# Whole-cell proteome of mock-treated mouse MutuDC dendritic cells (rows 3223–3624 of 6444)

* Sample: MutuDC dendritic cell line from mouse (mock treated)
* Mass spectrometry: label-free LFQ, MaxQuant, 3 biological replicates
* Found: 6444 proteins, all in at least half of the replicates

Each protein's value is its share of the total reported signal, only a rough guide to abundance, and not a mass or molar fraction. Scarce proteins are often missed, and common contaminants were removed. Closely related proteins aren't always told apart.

Atg16l1 (Autophagy-related protein 16-1): 23 ppm; Ctu2 (Cytoplasmic tRNA 2-thiolation protein 2): 23 ppm; Arl6ip5 (PRA1 family protein 3): 23 ppm; Q9D937 (Uncharacterized protein C11orf98 homolog): 23 ppm; Cers5 (Ceramide synthase 5): 23 ppm; Rcl1 (RNA 3'-terminal phosphate cyclase-like protein): 23 ppm; Isoc2a (Isochorismatase domain-containing protein 2A): 23 ppm; Adcy7 (Adenylate cyclase type 7): 23 ppm; Atl2 (Atlastin-2): 23 ppm; Unc13d (Protein unc-13 homolog D): 23 ppm.
Flot2 (Flotillin-2): 23 ppm; Nenf (Neudesin): 23 ppm; Vps13c (Intermembrane lipid transfer protein VPS13C): 23 ppm; Ppp4r1 (Serine/threonine-protein phosphatase 4 regulatory subunit 1): 23 ppm; Msra (Mitochondrial peptide methionine sulfoxide reductase): 23 ppm; Prpf18 (Pre-mRNA-splicing factor 18): 23 ppm; Odr4 (Protein odr-4 homolog): 23 ppm; Vamp7 (Vesicle-associated membrane protein 7): 23 ppm; Emc4 (ER membrane protein complex subunit 4): 23 ppm; Zmym4 (Zinc finger MYM-type protein 4): 23 ppm.
Ate1 (Arginyl-tRNA--protein transferase 1): 23 ppm; Mrfap1 (MORF4 family-associated protein 1): 23 ppm; Smad1 (Mothers against decapentaplegic homolog 1): 23 ppm; Golph3 (Golgi phosphoprotein 3): 23 ppm; Llph (Protein LLP homolog): 23 ppm; Gcdh (Glutaryl-CoA dehydrogenase, mitochondrial): 23 ppm; Samd9l (Sterile alpha motif domain-containing protein 9-like): 23 ppm; Cbr1 (Carbonyl reductase [NADPH] 1): 23 ppm; Dusp3 (Dual specificity protein phosphatase 3): 23 ppm; Psen1 (Presenilin-1): 23 ppm.
Them6 (Protein THEM6): 23 ppm; Cpq (Carboxypeptidase Q): 23 ppm; Znf598 (E3 ubiquitin-protein ligase ZNF598): 22 ppm; Cdk14 (Cyclin-dependent kinase 14): 22 ppm; Mettl16 (RNA N(6)-adenosine-methyltransferase METTL16): 22 ppm; Commd10 (COMM domain-containing protein 10): 22 ppm; Lzic (Protein LZIC): 22 ppm; Sin3b (Paired amphipathic helix protein Sin3b): 22 ppm; Rap2c (Ras-related protein Rap-2c): 22 ppm; Stxbp1 (Syntaxin-binding protein 1): 22 ppm.
Parp14 (Protein mono-ADP-ribosyltransferase PARP14): 22 ppm; Elmo2 (Engulfment and cell motility protein 2): 22 ppm; Ormdl1 (ORM1-like protein 1): 22 ppm; Pde6d (Retinal rod rhodopsin-sensitive cGMP 3',5'-cyclic phosphodiesterase subunit delta): 22 ppm; Nsmce3 (Non-structural maintenance of chromosomes element 3 homolog): 22 ppm; Dhrs4 (Dehydrogenase/reductase SDR family member 4): 22 ppm; Rabgap1 (Rab GTPase-activating protein 1): 22 ppm; Cenph (Centromere protein H): 22 ppm; Ppip5k2 (Inositol hexakisphosphate and diphosphoinositol-pentakisphosphate kinase 2): 22 ppm; Cd47 (Leukocyte surface antigen CD47): 22 ppm.
Hmgcr (3-hydroxy-3-methylglutaryl-coenzyme A reductase): 22 ppm; Glipr1 (Glioma pathogenesis-related protein 1): 22 ppm; Bsdc1 (BSD domain-containing protein 1): 22 ppm; Thoc7 (THO complex subunit 7 homolog): 22 ppm; Rbm7 (RNA-binding protein 7): 22 ppm; Rbl1 (Retinoblastoma-like protein 1): 22 ppm; Ints10 (Integrator complex subunit 10): 22 ppm; Zzef1 (Zinc finger ZZ-type and EF-hand domain-containing protein 1): 22 ppm; Aga (N(4)-(beta-N-acetylglucosaminyl)-L-asparaginase): 22 ppm; Adi1 (Acireductone dioxygenase): 22 ppm.
Glmp (Glycosylated lysosomal membrane protein): 22 ppm; Ttc39a (Tetratricopeptide repeat protein 39A): 22 ppm; Med12 (Mediator of RNA polymerase II transcription subunit 12): 22 ppm; Cttnbp2nl (CTTNBP2 N-terminal-like protein): 22 ppm; Vps33a (Vacuolar protein sorting-associated protein 33A): 22 ppm; Stat2 (Signal transducer and activator of transcription 2): 22 ppm; Tmem263 (Transmembrane protein 263): 22 ppm; Mrpl18 (Large ribosomal subunit protein uL18m): 22 ppm; Cpsf4 (Cleavage and polyadenylation specificity factor subunit 4): 22 ppm; Maz (Myc-associated zinc finger protein): 22 ppm.
Dda1 (DET1- and DDB1-associated protein 1): 22 ppm; Ubfd1 (Ubiquitin domain-containing protein UBFD1): 22 ppm; Phf10 (PHD finger protein 10): 22 ppm; Mrpl45 (Large ribosomal subunit protein mL45): 22 ppm; Crk (Adapter molecule crk): 22 ppm; Tk1 (Thymidine kinase, cytosolic): 22 ppm; Adam9 (Disintegrin and metalloproteinase domain-containing protein 9): 22 ppm; Mycbp (c-Myc-binding protein): 22 ppm; Nmt2 (Glycylpeptide N-tetradecanoyltransferase 2): 22 ppm; Cenpc (Centromere protein C): 22 ppm.
Ube2t (Ubiquitin-conjugating enzyme E2 T): 22 ppm; Prpf39 (Pre-mRNA-processing factor 39): 22 ppm; Epn1 (Epsin-1): 22 ppm; Hsd17b7 (3-keto-steroid reductase/17-beta-hydroxysteroid dehydrogenase 7): 22 ppm; Slc1a5 (Neutral amino acid transporter B(0)): 22 ppm; Mcrip1 (Mapk-regulated corepressor-interacting protein 1): 22 ppm; Ube2j1 (Ubiquitin-conjugating enzyme E2 J1): 22 ppm; Dus3l (tRNA-dihydrouridine(47) synthase [NAD(P)(+)]-like): 22 ppm; Pbxip1 (Pre-B-cell leukemia transcription factor-interacting protein 1): 21 ppm; Nif3l1 (NIF3-like protein 1): 21 ppm.
Pkn2 (Serine/threonine-protein kinase N2): 21 ppm; Nfx1 (Transcriptional repressor NF-X1): 21 ppm; Nktr (NK-tumor recognition protein): 21 ppm; Slc35e1 (Solute carrier family 35 member E1): 21 ppm; Jak1 (Tyrosine-protein kinase JAK1): 21 ppm; Nab2 (NGFI-A-binding protein 2): 21 ppm; Ppp2r5e (Serine/threonine-protein phosphatase 2A 56 kDa regulatory subunit epsilon isoform): 21 ppm; Q3TQI7 (Splicing factor C9orf78 homolog): 21 ppm; Ctc1 (CST complex subunit CTC1): 21 ppm; Smcr8 (Guanine nucleotide exchange protein SMCR8): 21 ppm.
Cactin (Splicing factor Cactin): 21 ppm; Tgm2 (Protein-glutamine gamma-glutamyltransferase 2): 21 ppm; Phkb (Phosphorylase b kinase regulatory subunit beta): 21 ppm; Vps13a (Intermembrane lipid transfer protein VPS13A): 21 ppm; Gpatch8 (G patch domain-containing protein 8): 21 ppm; Ndufc2 (NADH dehydrogenase [ubiquinone] 1 subunit C2): 21 ppm; Gnpnat1 (Glucosamine 6-phosphate N-acetyltransferase): 21 ppm; Ubxn7 (UBX domain-containing protein 7): 21 ppm; Triobp (TRIO and F-actin-binding protein): 21 ppm; Dhrs7b (Dehydrogenase/reductase SDR family member 7B): 21 ppm.
Atp6v1d (V-type proton ATPase subunit D): 21 ppm; Lias (Lipoyl synthase, mitochondrial): 21 ppm; Rhot1 (Mitochondrial Rho GTPase 1): 21 ppm; Cic (Protein capicua homolog): 21 ppm; Tdp2 (Tyrosyl-DNA phosphodiesterase 2): 21 ppm; Gpatch11 (G patch domain-containing protein 11): 21 ppm; Ephx1 (Epoxide hydrolase 1): 21 ppm; Znf106 (Zinc finger protein 106): 21 ppm; Hibch (3-hydroxyisobutyryl-CoA hydrolase, mitochondrial): 21 ppm; Tm9sf1 (Transmembrane 9 superfamily member 1): 21 ppm.
Bloc1s2 (Biogenesis of lysosome-related organelles complex 1 subunit 2): 21 ppm; Tor1aip2 (Torsin-1A-interacting protein 2): 21 ppm; Parp4 (Protein mono-ADP-ribosyltransferase PARP4): 21 ppm; Mrps34 (Small ribosomal subunit protein mS34): 21 ppm; Reep4 (Receptor expression-enhancing protein 4): 21 ppm; Ndufa7 (NADH dehydrogenase [ubiquinone] 1 alpha subcomplex subunit 7): 21 ppm; Plxna1 (Plexin-A1): 21 ppm; Irak4 (Interleukin-1 receptor-associated kinase 4): 21 ppm; Mtm1 (Myotubularin): 21 ppm; Crot (Peroxisomal carnitine O-octanoyltransferase): 21 ppm.
Mavs (Mitochondrial antiviral-signaling protein): 21 ppm; Sema4c (Semaphorin-4C): 21 ppm; Use1 (Vesicle transport protein USE1): 21 ppm; Eif4e2 (Eukaryotic translation initiation factor 4E type 2): 21 ppm; Pias1 (E3 SUMO-protein ligase PIAS1): 21 ppm; Lancl1 (Glutathione S-transferase LANCL1): 21 ppm; Wdr4 (tRNA (guanine-N(7)-)-methyltransferase non-catalytic subunit WDR4): 21 ppm; Sema4d (Semaphorin-4D): 21 ppm; Mrpl22 (Large ribosomal subunit protein uL22m): 21 ppm; Igbp1 (Immunoglobulin-binding protein 1): 21 ppm.
Hps6 (BLOC-2 complex member HPS6): 21 ppm; Utp11 (Probable U3 small nucleolar RNA-associated protein 11): 21 ppm; Entpd5 (Ectonucleoside triphosphate diphosphohydrolase 5): 21 ppm; Cmtm6 (CKLF-like MARVEL transmembrane domain-containing protein 6): 21 ppm; Cdkn2a (Tumor suppressor ARF): 21 ppm; Rrp8 (Ribosomal RNA-processing protein 8): 21 ppm; Pccb (Propionyl-CoA carboxylase beta chain, mitochondrial): 21 ppm; Plgrkt (Plasminogen receptor (KT)): 20 ppm; Mlycd (Malonyl-CoA decarboxylase, mitochondrial): 20 ppm; Mrpl4 (Large ribosomal subunit protein uL4m): 20 ppm.
Ccnh (Cyclin-H): 20 ppm; Zgrf1 (5'-3' DNA helicase ZGRF1): 20 ppm; Plekhg3 (Pleckstrin homology domain-containing family G member 3): 20 ppm; Rabggtb (Geranylgeranyl transferase type-2 subunit beta): 20 ppm; Sh3kbp1 (SH3 domain-containing kinase-binding protein 1): 20 ppm; Lmf2 (Lipase maturation factor 2): 20 ppm; Ddx10 (Probable ATP-dependent RNA helicase DDX10): 20 ppm; Atxn1l (Ataxin-1-like): 20 ppm; Pno1 (RNA-binding protein PNO1): 20 ppm; Ddx52 (Probable ATP-dependent RNA helicase DDX52): 20 ppm.
Map2k3 (Dual specificity mitogen-activated protein kinase kinase 3): 20 ppm; Dpy19l1 (Protein C-mannosyl-transferase DPY19L1): 20 ppm; Pfdn1 (Prefoldin subunit 1): 20 ppm; Ptpn9 (Tyrosine-protein phosphatase non-receptor type 9): 20 ppm; Cryzl1 (Quinone oxidoreductase-like protein 1): 20 ppm; Evi2b (Protein EVI2B): 20 ppm; Cog7 (Conserved oligomeric Golgi complex subunit 7): 20 ppm; Bphl (Serine hydrolase BPHL): 20 ppm; Mrpl13 (Large ribosomal subunit protein uL13m): 20 ppm; Coa3 (Cytochrome c oxidase assembly factor 3 homolog, mitochondrial): 20 ppm.
Ergic2 (Endoplasmic reticulum-Golgi intermediate compartment protein 2): 20 ppm; Haus5 (HAUS augmin-like complex subunit 5): 20 ppm; Fgl2 (Fibroleukin): 20 ppm; Mrpl41 (Large ribosomal subunit protein mL41): 20 ppm; Sars2 (Serine--tRNA ligase, mitochondrial): 20 ppm; Tmx2 (Thioredoxin-related transmembrane protein 2): 20 ppm; Khdc4 (KH homology domain-containing protein 4): 20 ppm; Dok3 (Docking protein 3): 20 ppm; Gtf3c2 (General transcription factor 3C polypeptide 2): 20 ppm; Dnajc21 (DnaJ homolog subfamily C member 21): 20 ppm.
Dapk3 (Death-associated protein kinase 3): 20 ppm; Mib1 (E3 ubiquitin-protein ligase MIB1): 20 ppm; Prkab1 (5'-AMP-activated protein kinase subunit beta-1): 20 ppm; Naa40 (N-alpha-acetyltransferase 40): 20 ppm; Med15 (Mediator of RNA polymerase II transcription subunit 15): 20 ppm; Prrc1 (Protein PRRC1): 20 ppm; Mrpl9 (Large ribosomal subunit protein bL9m): 20 ppm; Jarid2 (Protein Jumonji): 20 ppm; Tdp1 (Tyrosyl-DNA phosphodiesterase 1): 20 ppm; Wrnip1 (ATPase WRNIP1): 20 ppm.
Ndufb8 (NADH dehydrogenase [ubiquinone] 1 beta subcomplex subunit 8, mitochondrial): 20 ppm; Slc25a17 (Peroxisomal membrane protein PMP34): 20 ppm; Ell (RNA polymerase II elongation factor ELL): 20 ppm; Espl1 (Separin): 20 ppm; Rwdd4 (RWD domain-containing protein 4): 20 ppm; Mrps26 (Small ribosomal subunit protein mS26): 20 ppm; Runx3 (Runt-related transcription factor 3): 20 ppm; Tfdp1 (Transcription factor Dp-1): 20 ppm; Arhgap15 (Rho GTPase-activating protein 15): 20 ppm; Mzt2 (Mitotic-spindle organizing protein 2): 20 ppm.
Ccs (Copper chaperone for superoxide dismutase): 20 ppm; Fli1 (Friend leukemia integration 1 transcription factor): 20 ppm; Smap2 (Stromal membrane-associated protein 2): 20 ppm; Lman2l (VIP36-like protein): 20 ppm; Zdhhc13 (Palmitoyltransferase ZDHHC13): 20 ppm; Becn1 (Beclin-1): 20 ppm; Mpi (Mannose-6-phosphate isomerase): 20 ppm; Sap130 (Histone deacetylase complex subunit SAP130): 19 ppm; Mtmr3 (Phosphatidylinositol-3,5-bisphosphate 3-phosphatase MTMR3): 19 ppm; Dennd10 (DENN domain-containing protein 10): 19 ppm.
Rnf31 (E3 ubiquitin-protein ligase RNF31): 19 ppm; Ccdc9 (Coiled-coil domain-containing protein 9): 19 ppm; Eno3 (Beta-enolase): 19 ppm; Znf516 (Zinc finger protein 516): 19 ppm; Vmp1 (Vacuole membrane protein 1): 19 ppm; Wdr55 (WD repeat-containing protein 55): 19 ppm; Aldh4a1 (Delta-1-pyrroline-5-carboxylate dehydrogenase, mitochondrial): 19 ppm; Psmg2 (Proteasome assembly chaperone 2): 19 ppm; Slain2 (SLAIN motif-containing protein 2): 19 ppm; Mrpl3 (Large ribosomal subunit protein uL3m): 19 ppm.
Fbxo6 (F-box only protein 6): 19 ppm; Rps6ka4 (Ribosomal protein S6 kinase alpha-4): 19 ppm; Pttg1 (Securin): 19 ppm; Nt5c3a (Cytosolic 5'-nucleotidase 3A): 19 ppm; Pikfyve (1-phosphatidylinositol 3-phosphate 5-kinase): 19 ppm; Gemin2 (Gem-associated protein 2): 19 ppm; Rab5a (Ras-related protein Rab-5A): 19 ppm; Ppp1r11 (E3 ubiquitin-protein ligase PPP1R11): 19 ppm; Q80WR5 (UPF0688 protein C1orf174 homolog): 19 ppm; Nagpa (N-acetylglucosamine-1-phosphodiester alpha-N-acetylglucosaminidase): 19 ppm.
Mrpl19 (Large ribosomal subunit protein bL19m): 19 ppm; Rsbn1 (Lysine-specific demethylase 9): 19 ppm; Polr2d (DNA-directed RNA polymerase II subunit RPB4): 19 ppm; Atg4b (Cysteine protease ATG4B): 19 ppm; Emc3 (ER membrane protein complex subunit 3): 19 ppm; Mboat7 (Membrane-bound acylglycerophosphatidylinositol O-acyltransferase MBOAT7): 19 ppm; Pdpk1 (3-phosphoinositide-dependent protein kinase 1): 19 ppm; Smg7 (Nonsense-mediated mRNA decay factor SMG7): 19 ppm; Pih1d1 (PIH1 domain-containing protein 1): 19 ppm; Cdk5 (Cyclin-dependent kinase 5): 19 ppm.
Vps45 (Vacuolar protein sorting-associated protein 45): 19 ppm; Dnaaf5 (Dynein axonemal assembly factor 5): 19 ppm; Ggps1 (Geranylgeranyl pyrophosphate synthase): 19 ppm; Pacs2 (Phosphofurin acidic cluster sorting protein 2): 19 ppm; Cbx8 (Chromobox protein homolog 8): 19 ppm; Rabep1 (Rab GTPase-binding effector protein 1): 19 ppm; Orc2 (Origin recognition complex subunit 2): 19 ppm; Frmd8 (FERM domain-containing protein 8): 19 ppm; Ddx50 (ATP-dependent RNA helicase DDX50): 19 ppm; Dgcr8 (Microprocessor complex subunit DGCR8): 19 ppm.
Naa35 (N-alpha-acetyltransferase 35, NatC auxiliary subunit): 19 ppm; Scaf1 (Splicing factor, arginine/serine-rich 19): 19 ppm; Knl1 (Outer kinetochore KNL1 complex subunit KNL1): 19 ppm; Bacc1 (BPTF-associated chromatin complex component 1): 19 ppm; Cct6b (T-complex protein 1 subunit zeta-2): 19 ppm; Iws1 (Protein IWS1 homolog): 19 ppm; Abcb10 (ATP-binding cassette sub-family B member 10, mitochondrial): 19 ppm; Czib (CXXC motif containing zinc binding protein): 19 ppm; Mtnd4 (NADH-ubiquinone oxidoreductase chain 4): 19 ppm; Nde1 (Nuclear distribution protein nudE homolog 1): 19 ppm.
Cmc2 (COX assembly mitochondrial protein 2 homolog): 19 ppm; Nckipsd (NCK-interacting protein with SH3 domain): 19 ppm; Ska3 (SKA complex subunit 3): 19 ppm; Gins3 (DNA replication complex GINS protein PSF3): 19 ppm; Nfkbib (NF-kappa-B inhibitor beta): 19 ppm; Maip1 (m-AAA protease-interacting protein 1, mitochondrial): 19 ppm; Tars2 (Threonine--tRNA ligase, mitochondrial): 19 ppm; Pde8a (High affinity cAMP-specific and IBMX-insensitive 3',5'-cyclic phosphodiesterase 8A): 19 ppm; Slc29a1 (Equilibrative nucleoside transporter 1): 19 ppm; Cnot7 (CCR4-NOT transcription complex subunit 7): 19 ppm.
Mrpl23 (Large ribosomal subunit protein uL23m): 19 ppm; Kdm3a (Lysine-specific demethylase 3A): 19 ppm; Nfatc1 (Nuclear factor of activated T-cells, cytoplasmic 1): 19 ppm; Acbd5 (Acyl-CoA-binding domain-containing protein 5): 19 ppm; Cdca3 (Cell division cycle-associated protein 3): 19 ppm; Btla (B- and T-lymphocyte attenuator): 19 ppm; Pqbp1 (Polyglutamine-binding protein 1): 19 ppm; Commd1 (COMM domain-containing protein 1): 18 ppm; Ndufaf2 (NADH dehydrogenase [ubiquinone] 1 alpha subcomplex assembly factor 2): 18 ppm; Ryr2 (Ryanodine receptor 2): 18 ppm.
Cobll1 (Cordon-bleu protein-like 1): 18 ppm; Mrps10 (Small ribosomal subunit protein uS10m): 18 ppm; Rbm42 (RNA-binding protein 42): 18 ppm; Polr1e (DNA-directed RNA polymerase I subunit RPA49): 18 ppm; Homer3 (Homer protein homolog 3): 18 ppm; Rhot2 (Mitochondrial Rho GTPase 2): 18 ppm; Ints11 (Integrator complex subunit 11): 18 ppm; Resf1 (Retroelement silencing factor 1): 18 ppm; Tmem14c (Transmembrane protein 14C): 18 ppm; Lin54 (Protein lin-54 homolog): 18 ppm.
Med27 (Mediator of RNA polymerase II transcription subunit 27): 18 ppm; Reps1 (RalBP1-associated Eps domain-containing protein 1): 18 ppm; Sp2 (Transcription factor Sp2): 18 ppm; Sra1 (Steroid receptor RNA activator 1): 18 ppm; Naa30 (N-alpha-acetyltransferase 30): 18 ppm; Helb (DNA helicase B): 18 ppm; Cstf2t (Cleavage stimulation factor subunit 2 tau variant): 18 ppm; Ncoa6 (Nuclear receptor coactivator 6): 18 ppm; Lbh (Protein LBH): 18 ppm; Dmxl1 (DmX-like protein 1): 18 ppm.
LRWD1 (Leucine-rich repeat and WD repeat-containing protein 1): 18 ppm; Saal1 (Protein SAAL1): 18 ppm; Timm8a1 (Mitochondrial import inner membrane translocase subunit Tim8 A): 18 ppm; Rmnd5a (E3 ubiquitin-protein ligase RMND5A): 18 ppm; Adprs (ADP-ribosylhydrolase ARH3): 18 ppm; Spart (Spartin): 18 ppm; Minpp1 (Multiple inositol polyphosphate phosphatase 1): 18 ppm; Fau (Ubiquitin-like FUBI-ribosomal protein eS30 fusion protein): 18 ppm; Tbl1xr1 (F-box-like/WD repeat-containing protein TBL1XR1): 18 ppm; Def6 (Differentially expressed in FDCP 6): 18 ppm.
Pisd (Phosphatidylserine decarboxylase proenzyme, mitochondrial): 18 ppm; Anapc2 (Anaphase-promoting complex subunit 2): 18 ppm; Cfh (Complement factor H): 18 ppm; Pigk (GPI-anchor transamidase): 18 ppm; Nbn (Nibrin): 18 ppm; Sppl2a (Signal peptide peptidase-like 2A): 18 ppm; Znf800 (Zinc finger protein 800): 18 ppm; Ccdc43 (Coiled-coil domain-containing protein 43): 18 ppm; Stx17 (Syntaxin-17): 18 ppm; Ogfod1 (Prolyl 3-hydroxylase OGFOD1): 18 ppm.
Bnip1 (Vesicle transport protein SEC20): 18 ppm; Dnttip1 (Deoxynucleotidyltransferase terminal-interacting protein 1): 18 ppm; Pfkm (ATP-dependent 6-phosphofructokinase, muscle type): 18 ppm; Cdca5 (Sororin): 18 ppm; Ipo13 (Importin-13): 18 ppm; Ppm1h (Protein phosphatase 1H): 18 ppm; Eif4enif1 (Eukaryotic translation initiation factor 4E transporter): 18 ppm; Fyn (Tyrosine-protein kinase Fyn): 18 ppm; Gadd45gip1 (Large ribosomal subunit protein mL64): 18 ppm; Atf7ip (Activating transcription factor 7-interacting protein 1): 18 ppm.
Setd1a (Histone-lysine N-methyltransferase SETD1A): 18 ppm; Nudt16l1 (Tudor-interacting repair regulator protein): 18 ppm; Pcyt1a (Choline-phosphate cytidylyltransferase A): 18 ppm; Ptprj (Receptor-type tyrosine-protein phosphatase eta): 18 ppm; Ppox (Protoporphyrinogen oxidase): 18 ppm; Mtmr4 (Phosphatidylinositol-3,5-bisphosphate 3-phosphatase MTMR4): 18 ppm; Q6PIU9 (Uncharacterized protein FLJ45252 homolog): 18 ppm; Rnf126 (E3 ubiquitin-protein ligase RNF126): 18 ppm; Rbm33 (RNA-binding protein 33): 18 ppm; Setdb1 (Histone-lysine N-methyltransferase SETDB1): 18 ppm.
Rabgef1 (Rab5 GDP/GTP exchange factor): 18 ppm; Med29 (Mediator of RNA polymerase II transcription subunit 29): 18 ppm; Jund (Transcription factor JunD): 18 ppm; Lxn (Latexin): 18 ppm; Prorsd1 (Prolyl-tRNA synthetase associated domain-containing protein 1): 18 ppm; Znf330 (Zinc finger protein 330): 18 ppm; Taf5 (Transcription initiation factor TFIID subunit 5): 18 ppm; Lmtk2 (Serine/threonine-protein kinase LMTK2): 18 ppm; Rnaseh2c (Ribonuclease H2 subunit C): 18 ppm; Hdhd2 (Haloacid dehalogenase-like hydrolase domain-containing protein 2): 18 ppm.
Fam107b (Protein FAM107B): 18 ppm; Rictor (Rapamycin-insensitive companion of mTOR): 18 ppm; Rpap1 (RNA polymerase II-associated protein 1): 18 ppm; Arid4b (AT-rich interactive domain-containing protein 4B): 18 ppm; Zwint (Outer kinetochore KNL1 complex subunit ZWINT): 17 ppm; Plin2 (Perilipin-2): 17 ppm; Cd40 (Tumor necrosis factor receptor superfamily member 5): 17 ppm; Cgref1 (Cell growth regulator with EF hand domain protein 1): 17 ppm; Sap30 (Histone deacetylase complex subunit SAP30): 17 ppm; Bloc1s5 (Biogenesis of lysosome-related organelles complex 1 subunit 5): 17 ppm.
Trappc6b (Trafficking protein particle complex subunit 6B): 17 ppm; Rpp30 (Ribonuclease P protein subunit p30): 17 ppm; Chmp7 (Charged multivesicular body protein 7): 17 ppm; Serpinb6 (Serpin B6): 17 ppm; Thada (tRNA (32-2'-O)-methyltransferase regulator THADA): 17 ppm; Pik3c2a (Phosphatidylinositol 4-phosphate 3-kinase C2 domain-containing subunit alpha): 17 ppm; Utp25 (U3 small nucleolar RNA-associated protein 25 homolog): 17 ppm; Mcts1 (Malignant T-cell-amplified sequence 1): 17 ppm; Ppp1r14a (Protein phosphatase 1 regulatory subunit 14A): 17 ppm; Ankrd52 (Serine/threonine-protein phosphatase 6 regulatory ankyrin repeat subunit C): 17 ppm.
Ncdn (Neurochondrin): 17 ppm; Znf281 (Zinc finger protein 281): 17 ppm; Slc4a7 (Sodium bicarbonate cotransporter 3): 17 ppm; Ubn1 (Ubinuclein-1): 17 ppm; Fastkd2 (FAST kinase domain-containing protein 2, mitochondrial): 17 ppm; Gins2 (DNA replication complex GINS protein PSF2): 17 ppm; Brd8 (Bromodomain-containing protein 8): 17 ppm; Mrps28 (Small ribosomal subunit protein bS1m): 17 ppm; Bst2 (Bone marrow stromal antigen 2): 17 ppm; Cuta (Protein CutA): 17 ppm.
Smarcad1 (SWI/SNF-related matrix-associated actin-dependent regulator of chromatin subfamily A containing DEAD/H box 1): 17 ppm; Washc1 (WASH complex subunit 1): 17 ppm; Stim2 (Stromal interaction molecule 2): 17 ppm; Mrpl21 (Large ribosomal subunit protein bL21m): 17 ppm; Yeats2 (YEATS domain-containing protein 2): 17 ppm; Rbck1 (RanBP-type and C3HC4-type zinc finger-containing protein 1): 17 ppm; Commd2 (COMM domain-containing protein 2): 17 ppm; Pdhx (Pyruvate dehydrogenase protein X component, mitochondrial): 17 ppm; Taf5l (TAF5-like RNA polymerase II p300/CBP-associated factor-associated factor 65 kDa subunit 5L): 17 ppm; Galns (N-acetylgalactosamine-6-sulfatase): 17 ppm.
Irgm1 (Immunity-related GTPase family M protein 1): 17 ppm; Alg2 (Alpha-1,3/1,6-mannosyltransferase ALG2): 17 ppm; Asap2 (Arf-GAP with SH3 domain, ANK repeat and PH domain-containing protein 2): 17 ppm; Trim36 (E3 ubiquitin-protein ligase Trim36): 17 ppm; Tut7 (Terminal uridylyltransferase 7): 17 ppm; Vma21 (Vacuolar ATPase assembly integral membrane protein Vma21): 17 ppm; E2f8 (Transcription factor E2F8): 17 ppm; Vps26c (Vacuolar protein sorting-associated protein 26C): 17 ppm; Naa20 (N-alpha-acetyltransferase 20): 17 ppm; Ap1s1 (AP-1 complex subunit sigma-1A): 17 ppm.
Cln8 (Protein CLN8): 17 ppm; Gpn1 (GPN-loop GTPase 1): 17 ppm.